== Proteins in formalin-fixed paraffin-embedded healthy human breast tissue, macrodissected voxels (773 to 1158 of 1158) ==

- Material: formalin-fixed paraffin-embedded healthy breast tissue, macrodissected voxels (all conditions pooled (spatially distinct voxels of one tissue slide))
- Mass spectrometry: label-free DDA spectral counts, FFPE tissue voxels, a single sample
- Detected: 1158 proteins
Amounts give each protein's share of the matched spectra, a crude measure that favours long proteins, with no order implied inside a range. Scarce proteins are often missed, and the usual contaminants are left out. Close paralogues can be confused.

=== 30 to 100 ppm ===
gene,description
A0A0B4J269,G_PROTEIN_RECEP_F1_2 domain-containing protein
AARS1,Alanine--tRNA ligase
ACACB,Acetyl-CoA carboxylase 2
ACADM,"Medium-chain-specific acyl-CoA dehydrogenase, mitochondrial"
ACTR2,Actin-related protein 2
ADCY1,Adenylate cyclase type 1
ADH1C,Alcohol dehydrogenase 1C
AHCY,Adenosylhomocysteinase
AP2A1,AP-2 complex subunit alpha-1
AP2B1,AP-2 complex subunit beta
AP2M1,AP-2 complex subunit mu
APOH,Beta-2-glycoprotein 1
ARHGDIA,Rho GDP-dissociation inhibitor 1
ATAD3A,ATPase family AAA domain-containing protein 3A
ATP1B1,Sodium/potassium-transporting ATPase subunit beta-1
ATP6V1A,V-type proton ATPase catalytic subunit A
BLVRA,Biliverdin reductase A
BPGM,Bisphosphoglycerate mutase
C1QA,Complement C1q subcomponent subunit A
C1QBP,"Complement component 1 Q subcomponent-binding protein, mitochondrial"
C8A,Complement component C8 alpha chain
CAST,Calpastatin
CCAR2,Cell cycle and apoptosis regulator protein 2
CCT7,T-complex protein 1 subunit eta
CD14,Monocyte differentiation antigen CD14
CDH13,Cadherin-13
CMBL,Carboxymethylenebutenolidase homolog
CMPK1,Nucleoside-diphosphate kinase
COL11A2,Collagen alpha-2(XI) chain
COL25A1,Collagen alpha-1(XXV) chain
COPA,Coatomer subunit alpha
COPG1,Coatomer subunit gamma-1
COX5A,"Cytochrome c oxidase subunit 5A, mitochondrial"
CPM,Carboxypeptidase M
CRYL1,Lambda-crystallin homolog
CTTN,Src substrate cortactin
CYB5A,Cytochrome b5
CYFIP1,Cytoplasmic FMR1-interacting protein 1
DARS1,"Aspartate--tRNA ligase, cytoplasmic"
DAZAP1,DAZ-associated protein 1
DBI,Acyl-CoA-binding protein
DCTN1,Dynactin subunit 1
DCTN2,Dynactin subunit 2
DDRGK1,DDRGK domain-containing protein 1
DHRS1,Dehydrogenase/reductase SDR family member 1
DHX15,ATP-dependent RNA helicase DHX15
DLD,"Dihydrolipoyl dehydrogenase, mitochondrial"
DNAJA2,DnaJ homolog subfamily A member 2
DNM1L,Dynamin-1-like protein
DNPH1,5-hydroxymethyl-dUMP N-hydrolase
DPP4,Dipeptidyl peptidase 4
DSG2,Desmoglein-2
DSTN,Destrin
DUT,"Deoxyuridine 5'-triphosphate nucleotidohydrolase, mitochondrial"
ECHDC1,Ethylmalonyl-CoA decarboxylase
ECM1,Extracellular matrix protein 1
EEF1B2,Elongation factor 1-beta
EEF1D,Elongation factor 1-delta
EFEMP2,EGF-containing fibulin-like extracellular matrix protein 2
EIF3B,Eukaryotic translation initiation factor 3 subunit B
EIF3G,Eukaryotic translation initiation factor 3 subunit G
EIF3M,Eukaryotic translation initiation factor 3 subunit M
EIF4A3,RNA helicase
EIF4G1,Eukaryotic translation initiation factor 4 gamma 1
EML3,Echinoderm microtubule-associated protein-like 3
ENO2,Gamma-enolase
ENO3,Beta-enolase
EPHX2,Bifunctional epoxide hydrolase 2
ERAP1,Endoplasmic reticulum aminopeptidase 1
ERLIN1,Erlin-1
ERP44,Endoplasmic reticulum resident protein 44
EZR,Ezrin
FBLN2,Fibulin-2
FERMT3,Fermitin family homolog 3
FHL1,Four and a half LIM domains protein 1
FKBP1A,Peptidyl-prolyl cis-trans isomerase FKBP1A
FKBP2,Peptidyl-prolyl cis-trans isomerase FKBP2
FLOT1,Flotillin-1
FUS,RNA-binding protein FUS
G6PD,Glucose-6-phosphate 1-dehydrogenase
GAPDHS,"Glyceraldehyde-3-phosphate dehydrogenase, testis-specific"
GCN1,Stalled ribosome sensor GCN1
GDI1,Rab GDP dissociation inhibitor alpha
GNAQ,Guanine nucleotide-binding protein G(q) subunit alpha
GNG12,Guanine nucleotide-binding protein G(I)/G(S)/G(O) subunit gamma-12
GPD2,"Glycerol-3-phosphate dehydrogenase, mitochondrial"
GPX1,Glutathione peroxidase 1
GRB2,Growth factor receptor-bound protein 2
GSS,Glutathione synthetase
GSTK1,Glutathione S-transferase kappa 1
GSTT1,Glutathione S-transferase theta-1
H1-3,Histone H1.3
H1-5,Histone H1.5
H2AX,Histone H2AX
H2BC12,Histone H2B type 1-K
H3C1,Histone H3.1
H3C15,Histone H3.2
H6PD,GDH/6PGL endoplasmic bifunctional protein
HDLBP,Vigilin
HEPH,Hephaestin
HLA-DRA,"HLA class II histocompatibility antigen, DR alpha chain"
HLA-DRB1,"HLA class II histocompatibility antigen, DRB1 beta chain"
HLA-H,"Putative HLA class I histocompatibility antigen, alpha chain H"
HMGB1,High mobility group protein B1
HMGN1,Non-histone chromosomal protein HMG-14
HMGN2,Non-histone chromosomal protein HMG-17
HMGN4,High mobility group nucleosome-binding domain-containing protein 4
HNRNPAB,Heterogeneous nuclear ribonucleoprotein A/B
HNRNPC,Heterogeneous nuclear ribonucleoproteins C1/C2
HNRNPDL,Heterogeneous nuclear ribonucleoprotein D-like
HSPA4,Heat shock 70 kDa protein 4
HTRA2,"Serine protease HTRA2, mitochondrial"
HUWE1,E3 ubiquitin-protein ligase HUWE1
IARS2,"Isoleucine--tRNA ligase, mitochondrial"
IGHV1-18,Immunoglobulin heavy variable 1-18
IGHV1-69D,Immunoglobulin heavy variable 1-69D
IGKV1OR2-108,Immunoglobulin kappa variable 1/OR2-108 (non-functional)
IGKV3D-15,Immunoglobulin kappa variable 3D-15
IGLC6,Immunoglobulin lambda constant 6
IGLV3-16,Immunoglobulin lambda variable 3-16
IGLV6-57,Immunoglobulin lambda variable 6-57
ILF3,Interleukin enhancer-binding factor 3
IMMT,MICOS complex subunit MIC60
INF2,Inverted formin-2
IQGAP2,Ras GTPase-activating-like protein IQGAP2
ISYNA1,Inositol-3-phosphate synthase 1
ITGA1,Integrin alpha-1
KHDRBS1,"KH domain-containing, RNA-binding, signal transduction-associated protein 1"
LAMC2,Laminin subunit gamma-2
LAMP1,Lysosome-associated membrane glycoprotein 1
LMAN1,Protein ERGIC-53
LONP1,"Lon protease homolog, mitochondrial"
LRPPRC,"Leucine-rich PPR motif-containing protein, mitochondrial"
LSM3,U6 snRNA-associated Sm-like protein LSm3
LSM8,U6 snRNA-associated Sm-like protein LSm8
LTA4H,Leukotriene A-4 hydrolase
MAMDC2,MAM domain-containing protein 2
MAOA,Amine oxidase [flavin-containing] A
MAPK3,Mitogen-activated protein kinase 3
MECP2,Methyl-CpG-binding protein 2
MFGE8,Lactadherin
MGLL,Monoglyceride lipase
MME,Neprilysin
MMRN2,Multimerin-2
MYADM,Myeloid-associated differentiation marker
NACA,"Nascent polypeptide-associated complex subunit alpha, muscle-specific form"
NAMPT,Nicotinamide phosphoribosyltransferase
NAP1L1,Nucleosome assembly protein 1-like 1
NAP1L4,Nucleosome assembly protein 1-like 4
NDRG1,Protein NDRG1
NDUFA13,NADH dehydrogenase [ubiquinone] 1 alpha subcomplex subunit 13
NDUFA9,"NADH dehydrogenase [ubiquinone] 1 alpha subcomplex subunit 9, mitochondrial"
NDUFV2,"NADH dehydrogenase [ubiquinone] flavoprotein 2, mitochondrial"
NFIC,Nuclear factor 1
NFKB1,Nuclear factor NF-kappa-B p105 subunit
NIPSNAP2,Protein NipSnap homolog 2
NME2,Nucleoside diphosphate kinase B
NOL3,Nucleolar protein 3
NOP56,Nucleolar protein 56
NUCB1,Nucleobindin-1
OTUB1,Ubiquitin thioesterase OTUB1
OXCT1,"Succinyl-CoA:3-ketoacid coenzyme A transferase 1, mitochondrial"
PA2G4,Proliferation-associated protein 2G4
PABPN1,Polyadenylate-binding protein 2
PADI2,Protein-arginine deiminase type-2
PAICS,Bifunctional phosphoribosylaminoimidazole carboxylase/phosphoribosylaminoimidazole succinocarboxamide synthetase
PAPLN,Papilin
PARVA,Alpha-parvin
PC,"Pyruvate carboxylase, mitochondrial"
PDHA1,"Pyruvate dehydrogenase E1 component subunit alpha, somatic form, mitochondrial"
PEF1,Peflin
PFDN5,Prefoldin subunit 5
PFKM,"ATP-dependent 6-phosphofructokinase, muscle type"
PGM5,Phosphoglucomutase-like protein 5
PLCD1,"1-phosphatidylinositol 4,5-bisphosphate phosphodiesterase delta-1"
PML,Protein PML
PNPO,Pyridoxine-5'-phosphate oxidase
POTEKP,Putative beta-actin-like protein 3
PPA1,Inorganic pyrophosphatase
PPIH,Peptidyl-prolyl cis-trans isomerase
PPM1F,Protein phosphatase 1F
PPP1R7,Protein phosphatase 1 regulatory subunit 7
PPP2CB,Serine/threonine-protein phosphatase 2A catalytic subunit beta isoform
PPP2R1B,Serine/threonine-protein phosphatase 2A 65 kDa regulatory subunit A beta isoform
PPP2R2A,Serine/threonine-protein phosphatase 2A 55 kDa regulatory subunit B alpha isoform
PRKACB,cAMP-dependent protein kinase catalytic subunit beta
PROS1,Vitamin K-dependent protein S
PRPF19,Pre-mRNA-processing factor 19
PRPS2,Ribose-phosphate pyrophosphokinase 2
PSMA5,Proteasome subunit alpha type-5
PSMB4,Proteasome subunit beta type-4
PSMC2,26S proteasome regulatory subunit 7
PSMC4,26S proteasome regulatory subunit 6B
PSMC6,26S proteasome regulatory subunit 10B
PSMD1,26S proteasome non-ATPase regulatory subunit 1
PSPC1,Paraspeckle component 1
PTMA,Prothymosin alpha
PURB,Transcriptional regulator protein Pur-beta
PXN,Paxillin
RAB44,Ras-related protein Rab-44
RAB5A,Ras-related protein Rab-5A
RAB5B,Ras-related protein Rab-5B
RAB8A,Ras-related protein Rab-8A
RAP2B,Ras-related protein Rap-2b
RARS1,"Arginine--tRNA ligase, cytoplasmic"
RBM39,RNA-binding protein 39
RBMXL3,"RNA-binding motif protein, X-linked-like-3"
RCN3,Reticulocalbin-3
RNPEP,Aminopeptidase B
RPA1,Replication protein A 70 kDa DNA-binding subunit
RPA3,Replication protein A 14 kDa subunit
RPL10A,Large ribosomal subunit protein uL1
RPL19,Large ribosomal subunit protein eL19
RPL23,Large ribosomal subunit protein uL14
RPL23A,Large ribosomal subunit protein uL23
RPL26,Large ribosomal subunit protein uL24
RPL27A,Large ribosomal subunit protein uL15
RPL28,Large ribosomal subunit protein eL28
RPL7A,Large ribosomal subunit protein eL8
RPS14,Small ribosomal subunit protein uS11
RRBP1,Ribosome-binding protein 1
RUVBL1,RuvB-like 1
RUVBL2,RuvB-like 2
S100B,Protein S100-B
SAA2-SAA4,SAA2-SAA4 readthrough
SAMHD1,Deoxynucleoside triphosphate triphosphohydrolase SAMHD1
SCRN2,Secernin-2
SEC23B,Protein transport protein Sec23B
SEC61A1,Protein transport protein Sec61 subunit alpha isoform 1
SEPHS1,"Selenide, water dikinase 1"
SEPTIN11,Septin-11
SERPINA6,Corticosteroid-binding globulin
SF1,Splicing factor 1
SF3A3,Splicing factor 3A subunit 3
SF3B3,Splicing factor 3B subunit 3
SH3GLB1,Endophilin-B1
SLC25A1,"Tricarboxylate transport protein, mitochondrial"
SLC2A1,"Solute carrier family 2, facilitated glucose transporter member 1"
SLC3A2,4F2 cell-surface antigen heavy chain
SNRPB,Small nuclear ribonucleoprotein-associated proteins B and B'
SNX3,Sorting nexin-3
SOD1,Superoxide dismutase [Cu-Zn]
SSPOP,SCO-spondin
ST13,Hsc70-interacting protein
STAT1,Signal transducer and activator of transcription 1-alpha/beta
STX7,Syntaxin-7
SUCLG2,"Succinate--CoA ligase [GDP-forming] subunit beta, mitochondrial"
SURF4,Surfeit locus protein 4
SUSD2,Sushi domain-containing protein 2
TGM2,Protein-glutamine gamma-glutamyltransferase 2
THBS3,Thrombospondin-3
TMED2,Transmembrane emp24 domain-containing protein 2
TMOD3,Tropomodulin-3
TNKS1BP1,182 kDa tankyrase-1-binding protein
TOM1,Target of Myb1 membrane trafficking protein
TPD52L2,Tumor protein D54
TRIM23,E3 ubiquitin-protein ligase TRIM23
TRIM47,E3 ubiquitin-protein ligase TRIM47
TSN,Translin
TUBB1,Tubulin beta-1 chain
U2AF2,Splicing factor U2AF 65 kDa subunit
UFL1,E3 UFM1-protein ligase 1
UQCRC2,"Cytochrome b-c1 complex subunit 2, mitochondrial"
VBP1,Prefoldin subunit 3
VDAC1,Non-selective voltage-gated ion channel VDAC1
VDAC2,Non-selective voltage-gated ion channel VDAC2
VPS4B,Vacuolar protein sorting-associated protein 4B
WARS1,"Tryptophan--tRNA ligase, cytoplasmic"
WASF2,Actin-binding protein WASF2
XDH,Xanthine dehydrogenase/oxidase
XPO1,Exportin-1
YWHAG,14-3-3 protein gamma
YWHAQ,14-3-3 protein theta

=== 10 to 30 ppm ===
gene name,protein name
ABI1,Abl interactor 1
ACTR1B,Beta-centractin
ADAR,Double-stranded RNA-specific adenosine deaminase
ADGRA2,Adhesion G protein-coupled receptor A2
AHCYL1,S-adenosylhomocysteine hydrolase-like protein 1
AKR1B1,Aldo-keto reductase family 1 member B1
ALDH1B1,"Aldehyde dehydrogenase X, mitochondrial"
APPL1,DCC-interacting protein 13-alpha
ASAH1,Acid ceramidase
ATP2B4,Plasma membrane calcium-transporting ATPase 4
ATP6V1G1,V-type proton ATPase subunit G 1
BST1,ADP-ribosyl cyclase/cyclic ADP-ribose hydrolase 2
C1QB,Complement C1q subcomponent subunit B
C2,Complement C2
C7,Complement component C7
CAMK2D,Calcium/calmodulin-dependent protein kinase type II subunit delta
CAPZB,F-actin-capping protein subunit beta
CEP170B,Centrosomal protein of 170 kDa protein B
CHI3L1,Chitinase-3-like protein 1
CLIC2,Chloride intracellular channel protein 2
CMAS,N-acylneuraminate cytidylyltransferase
COG3,Conserved oligomeric Golgi complex subunit 3
COL11A1,Collagen alpha-1(XI) chain
COL4A5,Collagen alpha-5(IV) chain
CRKL,Crk-like protein
CSTB,Cystatin-B
DDB1,DNA damage-binding protein 1
DERA,Deoxyribose-phosphate aldolase
DIABLO,Diablo IAP-binding mitochondrial protein
DLAT,"Dihydrolipoyllysine-residue acetyltransferase component of pyruvate dehydrogenase complex, mitochondrial"
DOK7,Protein Dok-7
DPM1,Dolichol-phosphate mannosyltransferase subunit 1
ECM2,Extracellular matrix protein 2
EIF3J,Eukaryotic translation initiation factor 3 subunit J
EIF4B,Eukaryotic translation initiation factor 4B
FATE1,Fetal and adult testis-expressed transcript protein
FGF1,Fibroblast growth factor 1
FH,"Fumarate hydratase, mitochondrial"
FLII,Protein flightless-1 homolog
GPR179,Probable G-protein coupled receptor 179
GPX4,Phospholipid hydroperoxide glutathione peroxidase GPX4
GUSB,Beta-glucuronidase
HDGFL3,Hepatoma-derived growth factor-related protein 3
HIBADH,"3-hydroxyisobutyrate dehydrogenase, mitochondrial"
HNRNPA1L3,Heterogeneous nuclear ribonucleoprotein A1-like 3
HSD17B4,Peroxisomal multifunctional enzyme type 2
HSPA2,Heat shock-related 70 kDa protein 2
HSPA6,Heat shock 70 kDa protein 6
IDH3A,"Isocitrate dehydrogenase [NAD] subunit alpha, mitochondrial"
IGKV1D-8,Immunoglobulin kappa variable 1D-8
IGKV2-28,Immunoglobulin kappa variable 2-28
IGKV2D-29,Immunoglobulin kappa variable 2D-29
IGKV3D-11,Immunoglobulin kappa variable 3D-11
IMPDH2,Inosine-5'-monophosphate dehydrogenase
IRF2BPL,Probable E3 ubiquitin-protein ligase IRF2BPL
ITGA2B,Integrin alpha-IIb
ITGA3,Integrin alpha-3
ITGA7,Integrin alpha-7
KANK3,KN motif and ankyrin repeat domain-containing protein 3
KIAA1217,Sickle tail protein homolog
KRBA1,Protein KRBA1
LMAN2,Vesicular integral-membrane protein VIP36
MYH13,Myosin-13
MYLK,"Myosin light chain kinase, smooth muscle"
MYO1B,Unconventional myosin-Ib
MYO1D,Unconventional myosin-Id
NAGK,N-acetyl-D-glucosamine kinase
NCKAP1,Nck-associated protein 1
NDUFB9,NADH dehydrogenase [ubiquinone] 1 beta subcomplex subunit 9
NGFR,Tumor necrosis factor receptor superfamily member 16
NIPSNAP1,Protein NipSnap homolog 1
NQO1,NAD(P)H dehydrogenase [quinone] 1
PABPC3,Polyadenylate-binding protein 3
PALM,Paralemmin-1
PCMT1,Protein-L-isoaspartate(D-aspartate) O-methyltransferase
PDGFRB,Platelet-derived growth factor receptor beta
PICALM,Phosphatidylinositol-binding clathrin assembly protein
PPP1R26,Protein phosphatase 1 regulatory subunit 26
PSMB8,Proteasome subunit beta type-8
PSMD14,26S proteasome non-ATPase regulatory subunit 14
RCC2,Protein RCC2
RETSAT,"All-trans-retinol 13,14-reductase"
RPL10,Large ribosomal subunit protein uL16
RPL21,Large ribosomal subunit protein eL21
RPS20,Small ribosomal subunit protein uS10
SERPINA1,Alpha-1-antitrypsin
SF3A2,Splicing factor 3A subunit 2
SF3B4,Splicing factor 3B subunit 4
SHMT2,"Serine hydroxymethyltransferase, mitochondrial"
SLC25A12,"Electrogenic aspartate/glutamate antiporter SLC25A12, mitochondrial"
SLC25A24,Mitochondrial adenyl nucleotide antiporter SLC25A24
SLC25A4,ADP/ATP translocase 1
SMC3,Structural maintenance of chromosomes protein 3
SORBS2,Sorbin and SH3 domain-containing protein 2
SRI,Sorcin
SRRT,Serrate RNA effector molecule homolog
SSC5D,Soluble scavenger receptor cysteine-rich domain-containing protein SSC5D
SSH3,Protein phosphatase Slingshot homolog 3
SUN1,SUN domain-containing protein 1
SYN1,Synapsin-1
TARS1,"Threonine--tRNA ligase 1, cytoplasmic"
TPPP3,Tubulin polymerization-promoting protein family member 3
TRA2A,Transformer-2 protein homolog alpha
TRAP1,"Heat shock protein 75 kDa, mitochondrial"
TSNAX,Translin-associated protein X
TST,Thiosulfate sulfurtransferase
TTLL12,Tubulin--tyrosine ligase-like protein 12
TXNDC17,Thioredoxin domain-containing protein 17
UBE2Q1,Ubiquitin-conjugating enzyme E2 Q1
UBQLN1,Ubiquilin-1
UTRN,Utrophin
VASN,Vasorin
YWHAH,14-3-3 protein eta